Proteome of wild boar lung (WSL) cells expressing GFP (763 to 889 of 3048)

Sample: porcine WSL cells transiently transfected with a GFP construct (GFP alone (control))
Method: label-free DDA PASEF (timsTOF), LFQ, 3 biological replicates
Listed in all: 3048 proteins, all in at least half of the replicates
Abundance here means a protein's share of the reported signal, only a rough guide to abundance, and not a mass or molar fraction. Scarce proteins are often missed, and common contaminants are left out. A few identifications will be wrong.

| rank | id | name | abundance (%) |
| --- | --- | --- | --- |
| 763 | ENSSSCP00000056679 | ENSSSCG00000033490 of 1 Hsap:high mobility group box 3 - HGNC:5004 | 0.024 |
| 764 | ENSSSCP00000007290 | ENSSSCG00000006835 seryl-tRNA synthetase 1 - VGNC Symbol VGNC:98300 | 0.024 |
| 765 | ENSSSCP00000035194 | ENSSSCG00000006084 metadherin - VGNC Symbol VGNC:90439 | 0.024 |
| 766 | GOT1 | Aspartate aminotransferase, cytoplasmic | 0.024 |
| 767 | ENSSSCP00000057372 | ENSSSCG00000020706 of 1 Hsap:carbonyl reductase 1 - HGNC:1548 | 0.024 |
| 768 | COPS4 | COP9 signalosome complex subunit 4 | 0.024 |
| 769 | ENSSSCP00000039171 | ENSSSCG00000040608 aldo-keto reductase family 1 member B - NCBI gene (formerly Entrezgene) 396816 | 0.024 |
| 770 | ENSSSCP00000056234 | ENSSSCG00000038713 cysteine rich protein 2 - HGNC:2361 | 0.024 |
| 771 | ENSSSCP00000022985 | ENSSSCG00000023886 replication protein A3 - VGNC Symbol VGNC:92415 | 0.024 |
| 772 | ENSSSCP00000027764 | ENSSSCG00000023298 sulfiredoxin 1 - VGNC Symbol VGNC:95751 | 0.024 |
| 773 | ENSSSCP00000043660 | ENSSSCG00000038776 guided entry of tail-anchored proteins factor 3 ATPase - VGNC Symbol VGNC:96733 | 0.024 |
| 774 | ENSSSCP00000074291 | ENSSSCG00000010315 adenosine kinase - VGNC Symbol VGNC:85143 | 0.024 |
| 775 | ENSSSCP00000074004 | ENSSSCG00000014804 late endosomal/lysosomal adaptor MAPK and MTOR activator 1 - VGNC Symbol VGNC:89629 | 0.024 |
| 776 | ENSSSCP00000040673 | ENSSSCG00000037549 glutamate-cysteine ligase modifier subunit - VGNC Symbol VGNC:88387 | 0.024 |
| 777 | ENSSSCP00000009157 | ENSSSCG00000008587 splicing factor 3b subunit 6 - VGNC Symbol VGNC:98313 | 0.024 |
| 778 | ENSSSCP00000048226 | ENSSSCG00000021991 NADH:ubiquinone oxidoreductase subunit V3 - VGNC Symbol VGNC:90658 | 0.024 |
| 779 | ENSSSCP00000054186 | ENSSSCG00000038718 adhesion regulating molecule 1 - HGNC:15759 | 0.024 |
| 780 | ENSSSCP00000058374 | ENSSSCG00000023118 basic leucine zipper and W2 domains 2 - VGNC Symbol VGNC:85922 | 0.024 |
| 781 | ENSSSCP00000012248 | ENSSSCG00000011494 proteasome 26S subunit non-ATPase 6 - VGNC Symbol VGNC:91924 | 0.024 |
| 782 | ENSSSCP00000029675 | ENSSSCG00000030849 of 1 Hsap:ribosomal protein L39 - HGNC:10350 | 0.023 |
| 783 | ENSSSCP00000022297 | ENSSSCG00000021739 hydroxysteroid 17-beta dehydrogenase 12 - VGNC Symbol VGNC:88986 | 0.023 |
| 784 | ENSSSCP00000040910 | ENSSSCG00000034811 quinoid dihydropteridine reductase - VGNC Symbol VGNC:98232 | 0.023 |
| 785 | ENSSSCP00000012614 | ENSSSCG00000011843 p21 (RAC1) activated kinase 2 - HGNC:8591 | 0.023 |
| 786 | ENSSSCP00000072317 | ENSSSCG00000039542 calponin 2 - VGNC Symbol VGNC:99619 | 0.023 |
| 787 | ENSSSCP00000060135 | ENSSSCG00000032269 LIM domain and actin binding 1 - VGNC Symbol VGNC:98070 | 0.023 |
| 788 | ENSSSCP00000031455 | ENSSSCG00000015867 pre-mRNA processing factor 40 homolog A - VGNC Symbol VGNC:98222 | 0.023 |
| 789 | ENSSSCP00000057150 | ENSSSCG00000026710 calcium regulated heat stable protein 1 - VGNC Symbol VGNC:86190 | 0.023 |
| 790 | ENSSSCP00000030926 | ENSSSCG00000029857 of 2 Hsap:eukaryotic translation initiation factor 2 subunit gamma - HGNC:3267 | 0.023 |
| 791 | ENSSSCP00000062289 | ENSSSCG00000016817 threonyl-tRNA synthetase 1 - VGNC Symbol VGNC:93738 | 0.023 |
| 792 | ENSSSCP00000018977 | ENSSSCG00000017913 proteasome 20S subunit beta 6 - VGNC Symbol VGNC:91908 | 0.023 |
| 793 | ENSSSCP00000012387 | ENSSSCG00000011624 minichromosome maintenance complex component 2 - VGNC Symbol VGNC:90073 | 0.023 |
| 794 | ENSSSCP00000052552 | ENSSSCG00000010250 VPS26 retromer complex component A - VGNC Symbol VGNC:94844 | 0.023 |
| 795 | ENSSSCP00000069993 | ENSSSCG00000015952 histone acetyltransferase 1 - VGNC Symbol VGNC:96340 | 0.023 |
| 796 | ENSSSCP00000032237 | ENSSSCG00000009569 paraspeckle component 1 - VGNC Symbol VGNC:91930 | 0.023 |
| 797 | ENSSSCP00000022446 | ENSSSCG00000028431 hydroxysteroid 17-beta dehydrogenase 4 - VGNC Symbol VGNC:99760 | 0.023 |
| 798 | ENSSSCP00000045884 | ENSSSCG00000016223 acyl-CoA synthetase long chain family member 3 - VGNC Symbol VGNC:96295 | 0.023 |
| 799 | ENSSSCP00000067441 | ENSSSCG00000034937 SH3 domain binding glutamate rich protein like 3 - VGNC Symbol VGNC:92817 | 0.023 |
| 800 | ENSSSCP00000039388 | ENSSSCG00000032946 descr. not available | 0.023 |
| 801 | ENSSSCP00000036602 | ENSSSCG00000035532 ATP synthase F1 subunit delta - VGNC Symbol VGNC:96795 | 0.023 |
| 802 | ENSSSCP00000057280 | ENSSSCG00000032931 cadherin 6 - HGNC:1765 | 0.023 |
| 803 | ENSSSCP00000059711 | ENSSSCG00000039338 SGT1 homolog MIS12 kinetochore complex assembly cochaperone - VGNC Symbol VGNC:93611 | 0.023 |
| 804 | HPRT1 | Hypoxanthine-guanine phosphoribosyltransferase | 0.023 |
| 805 | ENSSSCP00000020667 | ENSSSCG00000029790 prenylcysteine oxidase 1 - VGNC Symbol VGNC:91235 | 0.023 |
| 806 | ENSSSCP00000032442 | ENSSSCG00000008048 RNA binding protein with serine rich domain 1 - VGNC Symbol VGNC:92403 | 0.023 |
| 807 | ENSSSCP00000005407 | ENSSSCG00000005029 RNA transcription translation and transport factor - VGNC Symbol VGNC:92507 | 0.023 |
| 808 | ENSSSCP00000047802 | ENSSSCG00000032947 serine and arginine repetitive matrix 1 - VGNC Symbol VGNC:93467 | 0.023 |
| 809 | ENSSSCP00000041489 | ENSSSCG00000036695 insulin like growth factor 2 mRNA binding protein 3 - VGNC Symbol VGNC:89056 | 0.023 |
| 810 | ENSSSCP00000022058 | ENSSSCG00000023264 isocitrate dehydrogenase (NADP(+)) 1 - HGNC:5382 | 0.023 |
| 811 | ENSSSCP00000035465 | ENSSSCG00000039582 of 1 Hsap:novel PSMA2 and C7orf25 readthrough | 0.023 |
| 812 | ENSSSCP00000056083 | ENSSSCG00000027135 protein phosphatase Mg2+/Mn2+ dependent 1G - VGNC Symbol VGNC:91707 | 0.023 |
| 813 | ENSSSCP00000007069 | ENSSSCG00000006628 proteasome 26S subunit non-ATPase 4 - VGNC Symbol VGNC:98839 | 0.023 |
| 814 | ENSSSCP00000065735 | ENSSSCG00000038646 ENAH actin regulator - HGNC:18271 | 0.023 |
| 815 | ENSSSCP00000031744 | ENSSSCG00000039612 descr. not available | 0.023 |
| 816 | ENSSSCP00000045169 | ENSSSCG00000016893 NADH:ubiquinone oxidoreductase subunit S4 - VGNC Symbol VGNC:90652 | 0.022 |
| 817 | ENSSSCP00000047748 | ENSSSCG00000035432 HDGF like 3 - HGNC:24937 | 0.022 |
| 818 | ENSSSCP00000009232 | ENSSSCG00000008659 acid phosphatase 1 - VGNC Symbol VGNC:96914 | 0.022 |
| 819 | ENSSSCP00000039317 | ENSSSCG00000004626 tropomodulin 3 - VGNC Symbol VGNC:94228 | 0.022 |
| 820 | ENSSSCP00000061164 | ENSSSCG00000013054 atlastin GTPase 3 - VGNC Symbol VGNC:85629 | 0.022 |
| 821 | ENSSSCP00000000070 | ENSSSCG00000000064 aconitase 2 - VGNC Symbol VGNC:97865 | 0.022 |
| 822 | ENSSSCP00000012379 | ENSSSCG00000011616 COPI coat complex subunit gamma 1 - VGNC Symbol VGNC:86897 | 0.022 |
| 823 | ENSSSCP00000042178 | ENSSSCG00000031938 NEDD8 ubiquitin like modifier - HGNC:7732 | 0.022 |
| 824 | ENSSSCP00000016496 | ENSSSCG00000015560 actin related protein 2/3 complex subunit 5 - VGNC Symbol VGNC:85539 | 0.022 |
| 825 | ENSSSCP00000050032 | ENSSSCG00000030653 glucosidase II alpha subunit - VGNC Symbol VGNC:88344 | 0.022 |
| 826 | ENSSSCP00000026071 | ENSSSCG00000025534 chromosome segregation 1 like - VGNC Symbol VGNC:96039 | 0.022 |
| 827 | ENSSSCP00000034913 | ENSSSCG00000038989 CRK proto-onco adaptor protein - NCBI gene (formerly Entrezgene) 100192444 | 0.022 |
| 828 | S100A11 | Protein S100-A11 | 0.022 |
| 829 | ENSSSCP00000022159 | ENSSSCG00000027778 of 1 Hsap:glyoxalase I - HGNC:4323 | 0.022 |
| 830 | ENSSSCP00000020364 | ENSSSCG00000008180 eukaryotic translation initiation factor 5B - VGNC Symbol VGNC:87634 | 0.022 |
| 831 | ENSSSCP00000035575 | ENSSSCG00000040184 LIM domain 7 - VGNC Symbol VGNC:89767 | 0.022 |
| 832 | ATP1B1 | Sodium/potassium-transporting ATPase subunit beta-1 | 0.022 |
| 833 | ENSSSCP00000050669 | ENSSSCG00000032180 minichromosome maintenance complex component 7 - VGNC Symbol VGNC:90076 | 0.022 |
| 834 | ENSSSCP00000035457 | ENSSSCG00000030396 SET domain containing 7 histone lysine methyltransferase - VGNC Symbol VGNC:92762 | 0.022 |
| 835 | ENSSSCP00000042250 | ENSSSCG00000011363 protein kinase cAMP-dependent type II regulatory subunit alpha - VGNC Symbol VGNC:91804 | 0.022 |
| 836 | ENSSSCP00000034384 | ENSSSCG00000016578 filamin C - VGNC Symbol VGNC:88157 | 0.022 |
| 837 | ENSSSCP00000049471 | ENSSSCG00000018051 COP9 signalosome subunit 3 - VGNC Symbol VGNC:86900 | 0.022 |
| 838 | ENSSSCP00000073553 | ENSSSCG00000032090 programmed cell death 6 - VGNC Symbol VGNC:98178 | 0.022 |
| 839 | ENSSSCP00000009648 | ENSSSCG00000009043 ATP binding cassette subfamily E member 1 - VGNC Symbol VGNC:84965 | 0.022 |
| 840 | ENSSSCP00000073483 | ENSSSCG00000016027 integrin subunit alpha V - VGNC Symbol VGNC:96380 | 0.022 |
| 841 | ENSSSCP00000043781 | ENSSSCG00000000767 ATPase H+ transporting V1 subunit E1 - VGNC Symbol VGNC:101484 | 0.022 |
| 842 | ENSSSCP00000040607 | ENSSSCG00000034086 ATP synthase F1 subunit gamma - VGNC Symbol VGNC:96463 | 0.022 |
| 843 | ENSSSCP00000009333 | ENSSSCG00000008756 DEAH-box helicase 15 - VGNC Symbol VGNC:87286 | 0.022 |
| 844 | ENSSSCP00000024109 | ENSSSCG00000023127 of 2 Hsap:chymotrypsinogen B1 - HGNC:2521 | 0.022 |
| 845 | ENSSSCP00000056741 | ENSSSCG00000038436 huntingtin interacting protein K - HGNC:18418 | 0.022 |
| 846 | ENSSSCP00000024328 | ENSSSCG00000022300 methionine adenosyltransferase 2A - VGNC Symbol VGNC:90039 | 0.022 |
| 847 | ENSSSCP00000034039 | ENSSSCG00000032498 isocitrate dehydrogenase (NAD(+)) 3 catalytic subunit alpha - HGNC:5384 | 0.022 |
| 848 | ENSSSCP00000019950 | ENSSSCG00000025488 minichromosome maintenance complex component 3 - VGNC Symbol VGNC:90074 | 0.022 |
| 849 | ENSSSCP00000042013 | ENSSSCG00000016721 drebrin like - VGNC Symbol VGNC:87166 | 0.021 |
| 850 | ENSSSCP00000047990 | ENSSSCG00000004537 thioredoxin like 1 - VGNC Symbol VGNC:94611 | 0.021 |
| 851 | ENSSSCP00000040435 | ENSSSCG00000006203 COP9 signalosome subunit 5 - VGNC Symbol VGNC:86901 | 0.021 |
| 852 | ENSSSCP00000019782 | ENSSSCG00000026617 eukaryotic translation initiation factor 2 subunit beta - VGNC Symbol VGNC:96265 | 0.021 |
| 853 | ENSSSCP00000006686 | ENSSSCG00000006273 minichromosome maintenance complex component 4 - VGNC Symbol VGNC:90075 | 0.021 |
| 854 | ENSSSCP00000040137 | ENSSSCG00000003555 high mobility group nucleosomal binding domain 2 - NCBI gene (formerly Entrezgene) 100524500 | 0.021 |
| 855 | ENSSSCP00000002608 | ENSSSCG00000002406 activator of HSP90 ATPase activity 1 - VGNC Symbol VGNC:85194 | 0.021 |
| 856 | ENSSSCP00000038903 | ENSSSCG00000008339 glutamine--fructose-6-phosphate transaminase 1 - VGNC Symbol VGNC:88426 | 0.021 |
| 857 | ENSSSCP00000050484 | ENSSSCG00000036639 stomatin - VGNC Symbol VGNC:93565 | 0.021 |
| 858 | ENSSSCP00000066210 | ENSSSCG00000022225 NOP58 ribonucleoprotein - VGNC Symbol VGNC:96232 | 0.021 |
| 859 | ENSSSCP00000035455 | ENSSSCG00000022790 sorting nexin 2 - VGNC Symbol VGNC:93312 | 0.021 |
| 860 | ENSSSCP00000060970 | ENSSSCG00000035762 of 1 Hsap:CDGSH iron sulfur domain 1 - HGNC:30880 | 0.021 |
| 861 | ENSSSCP00000007190 | ENSSSCG00000006740 ATPase Na+/K+ transporting subunit alpha 1 - VGNC Symbol VGNC:98735 | 0.021 |
| 862 | ENSSSCP00000000958 | ENSSSCG00000000895 small nuclear ribonucleoprotein polypeptide F - NCBI gene (formerly Entrezgene) 100155855 | 0.021 |
| 863 | ENSSSCP00000049773 | ENSSSCG00000039094 plectin - VGNC Symbol VGNC:91530 | 0.021 |
| 864 | ENSSSCP00000059638 | ENSSSCG00000000684 ubiquitin specific peptidase 5 - VGNC Symbol VGNC:94772 | 0.021 |
| 865 | ENSSSCP00000069479 | ENSSSCG00000025281 ADP ribosylation factor like GTPase 6 interacting protein 1 - NCBI gene (formerly Entrezgene) 100625874 | 0.021 |
| 866 | ENSSSCP00000039905 | ENSSSCG00000002907 COX6B protein - NCBI gene (formerly Entrezgene) 100038022 | 0.021 |
| 867 | ENSSSCP00000004523 | ENSSSCG00000004190 syntaxin 7 - VGNC Symbol VGNC:93595 | 0.021 |
| 868 | ENSSSCP00000038441 | ENSSSCG00000032763 pyrroline-5-carboxylate reductase 3 - VGNC Symbol VGNC:98230 | 0.021 |
| 869 | ENSSSCP00000003989 | ENSSSCG00000038826 NADH:ubiquinone oxidoreductase core subunit V2 - VGNC Symbol VGNC:98517 | 0.021 |
| 870 | ENSSSCP00000053106 | ENSSSCG00000013627 protein kinase C substrate 80K-H - VGNC Symbol VGNC:91810 | 0.021 |
| 871 | ENSSSCP00000051211 | ENSSSCG00000038008 RNA binding motif protein 14 - VGNC Symbol VGNC:92147 | 0.021 |
| 872 | ENSSSCP00000050427 | ENSSSCG00000038735 synaptosome associated protein 23 - VGNC Symbol VGNC:93277 | 0.021 |
| 873 | ENSSSCP00000054807 | ENSSSCG00000050940 translocase of outer mitochondrial membrane 6 - HGNC:34528 | 0.021 |
| 874 | ENSSSCP00000056864 | ENSSSCG00000036491 PEST proteolytic signal containing nuclear protein - HGNC:30023 | 0.021 |
| 875 | GLRX | Glutaredoxin-1 | 0.021 |
| 876 | ENSSSCP00000050044 | ENSSSCG00000005373 N-acetylneuraminate synthase - NCBI gene (formerly Entrezgene) 100155883 | 0.021 |
| 877 | ENSSSCP00000060669 | ENSSSCG00000003120 NSF attachment protein alpha - VGNC Symbol VGNC:90578 | 0.021 |
| 878 | ENSSSCP00000017443 | ENSSSCG00000016461 zyxin - VGNC Symbol VGNC:95346 | 0.021 |
| 879 | ENSSSCP00000013289 | ENSSSCG00000012494 translocase of inner mitochondrial membrane 8A - VGNC Symbol VGNC:93992 | 0.021 |
| 880 | ENSSSCP00000041317 | ENSSSCG00000037602 small nuclear ribonucleoprotein polypeptide B2 - NCBI gene (formerly Entrezgene) 768116 | 0.021 |
| 881 | ENSSSCP00000025692 | ENSSSCG00000028878 BCAR1 scaffold protein Cas family member - VGNC Symbol VGNC:85770 | 0.021 |
| 882 | ENSSSCP00000051906 | ENSSSCG00000038992 tubulin beta 6 class V - VGNC Symbol VGNC:94581 | 0.021 |
| 883 | ENSSSCP00000066097 | ENSSSCG00000027114 sterol carrier protein 2 - NCBI gene (formerly Entrezgene) 397439 | 0.021 |
| 884 | ENSSSCP00000046094 | ENSSSCG00000001549 FKBP prolyl isomerase 5 - VGNC Symbol VGNC:88148 | 0.02 |
| 885 | ENSSSCP00000026619 | ENSSSCG00000022823 minichromosome maintenance complex component 5 - VGNC Symbol VGNC:96415 | 0.02 |
| 886 | ENSSSCP00000047138 | ENSSSCG00000033144 YTH N6-methyladenosine RNA binding protein 3 - VGNC Symbol VGNC:95044 | 0.02 |
| 887 | ENSSSCP00000012698 | ENSSSCG00000011917 N-alpha-acetyltransferase 50 NatE catalytic subunit - NCBI gene (formerly Entrezgene) 100513438 | 0.02 |
| 888 | ENSSSCP00000003066 | ENSSSCG00000002846 DnaJ heat shock protein family (Hsp40) member A2 - VGNC Symbol VGNC:96621 | 0.02 |
| 889 | ENSSSCP00000051484 | ENSSSCG00000039021 LSM2 homolog U6 small nuclear RNA and mRNA degradation associated - VGNC Symbol VGNC:89873 | 0.02 |